Title: STOML1 (Stomatin-like protein 1), Homo sapiens

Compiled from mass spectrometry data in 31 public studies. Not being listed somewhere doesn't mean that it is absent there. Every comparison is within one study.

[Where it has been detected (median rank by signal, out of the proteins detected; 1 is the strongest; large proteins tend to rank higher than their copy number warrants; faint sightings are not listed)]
• mesenchymal stem cells [#3100 of 6800 (1 study)]
• proximal tubular epithelial cells [#4000 of 6400 (1 study)]
• iPSC-derived endothelial cells [#4400 of 6700 (1 study)]
• cholangiocytes [#4700 of 7500 (1 study)]
• Huh7 cells [#5200 of 9100 (2 studies, 5100 to 5300)]
• renal proximal tubular epithelial cells [#4400 of 6400 (1 study)]
• articular chondrocytes [#4700 of 7200 (1 study)]
• renal proximal tubular epithelial cells (Homo sapiens with BK polyomavirus) [#4400 of 6400 (1 study)]
• HAP1 cells [#4900 of 7600 (1 study)]
• valve interstitial cells [#5000 of 7600 (1 study)]
• SK-MEL-28 cells [#6100 of 11000 (1 study)]
• kidney tubular epithelial cells [#6200 of 9200 (1 study)]

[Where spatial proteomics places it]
• golgi apparatus [SGBS adipocytes]

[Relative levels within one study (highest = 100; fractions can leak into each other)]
• T47D cells 100, MDA-MB-157 cells 74, HCC1419 cells 73, MCF7 cells 67, down to HCC1143 cells 45
• COG-LL-317 cells 100, MOLT-4 cells 89, Jurkat cells 84, TALL-104 cells 82, down to NALL-1 cells 20
• GIN28 cells 100
• GIN28 cells membranes 100
• fractions of MDA-MB-231 cells: small extracellular vesicles 100, blebbisomes 74, motile vesicles 26, large extracellular vesicles 26

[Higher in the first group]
• adrenal gland tissue from children; adrenocortical tumour vs normal adrenal tissue: 1.9x (n=32)
• human neural stem cells differentiated in culture for 14 days vs human neural stem cells in culture; 14 days of differentiation (PBS) vs undifferentiated: 1.9x (n=3)
• human Huh7 hepatoma cells; 10 mM FAC vs untreated: 1.8x (n=4)
• human Huh7 hepatoma cells; 10 mM FAC with copper vs untreated: 1.7x (n=4)
• H9 human embryonic stem cells differentiating into induced neurons by NGN2 induction; day 1 vs day 0 of neuronal differentiation: 1.3x (n=2)
• H9 human embryonic stem cells differentiating into induced neurons by NGN2 induction; day 2 vs day 0 of neuronal differentiation: 1.6x (n=2)
• H9 human embryonic stem cells differentiating into induced neurons by NGN2 induction; day 4 vs day 0 of neuronal differentiation: 1.5x (n=2)
• H9 human embryonic stem cells differentiating into induced neurons by NGN2 induction; day 8 vs day 0 of neuronal differentiation: 1.4x (n=2); this study has 2 more such comparisons
• human iPSC-derived cells carrying doxycycline-inducible NGN2, cultured feeder-free; day 7 of neuronal induction vs undifferentiated iPSCs: quantified only in Day 7 neurons (n=3)
• human iPSC-derived cells carrying doxycycline-inducible NGN2, cultured feeder-free; day 14 of neuronal induction vs undifferentiated iPSCs: quantified only in Day 14 neurons (n=3)
• human iPSC-derived endothelial cells vs human induced pluripotent stem cells; iPSC-derived endothelial cells (day 21) vs undifferentiated iPSCs: 11x (n=3)
• human Ff-I01 iPSCs differentiated into hepatocyte-like cells in 2D culture; day 7 of differentiation vs day 0 iPSCs: 3x (n=3)
• human Ff-I01 iPSCs differentiated into hepatocyte-like cells in 2D culture; day 9 of differentiation vs day 0 iPSCs: 2.1x (n=3)
• human Ff-I01 iPSCs differentiated into hepatocyte-like cells in 2D culture; day 11 of differentiation vs day 0 iPSCs: 2.6x (n=3)
• human Ff-I01 iPSCs differentiated into hepatocyte-like cells in 2D culture; day 13 of differentiation vs day 0 iPSCs: 3.9x (n=3); this study has 2 more such comparisons
• in vitro differentiated human SGBS adipocytes; rosiglitazone vs DMSO (4 days): 1.5x (n=4)
• in vitro differentiated human SGBS adipocytes; rosiglitazone vs DMSO (8 days): 1.7x (n=3)
• human SH-SY5Y neuroblastoma cells; differentiation for 10 days vs undifferentiated, wild type: 1.8x (n=3)

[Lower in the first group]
• human induced pluripotent stem cells 201B7 vs human dermal fibroblasts HDF1388 in culture; iPSC 201B7 vs parental dermal fibroblasts: 4.1x (n=3)
• early-stage non-small cell lung cancer tumours; large cell neuroendocrine carcinoma vs adenocarcinoma: 1.4x (n=10)
• human PC3 cells; compound T (48 h) vs DMSO: 2x (n=3)

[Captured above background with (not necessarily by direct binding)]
• anti-FLAG pull-downs from human Flp-In T-REx HEK293 cells inducibly expressing V5-FLAG-tagged GCase or empty vector; E326K GCase pull-down vs empty vector control: 8x (n=2)
• anti-FLAG pull-downs from human Flp-In T-REx HEK293 cells inducibly expressing V5-FLAG-tagged GCase or empty vector; L444P GCase pull-down vs empty vector control: 6.5x (n=2)
• anti-FLAG pull-downs from human Huh7 cells expressing FLAG-tagged dengue virus envelope protein; wild-type envelope pull-down vs control pull-down: quantified only in Huh7 WT E (n=3)
• anti-FLAG pull-downs from human Huh7 cells expressing FLAG-tagged dengue virus envelope protein; E273T envelope pull-down vs control pull-down: quantified only in Huh7 E273T (n=3)
• streptavidin pull-downs from human cells with doxycycline-induced NRAS Q61R expression after 14 days of senescence induction; 673A-MA probe pull-down vs DMSO no-probe control: quantified only in 673A-MA probe (n=4)
• anti-Cav-1 pull-downs from human XG-21 myeloma cells vs anti-IgG isotype control pull-downs from human XG-21 myeloma cells; Cav-1 pull-down vs IgG isotype control pull-down: quantified only in Cav-1 IP (n=5)

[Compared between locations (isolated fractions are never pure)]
• extracellular vesicles from human MDA-MB-231 breast cancer cells; MoVes vs small EVs: 3.5x lower (n=3)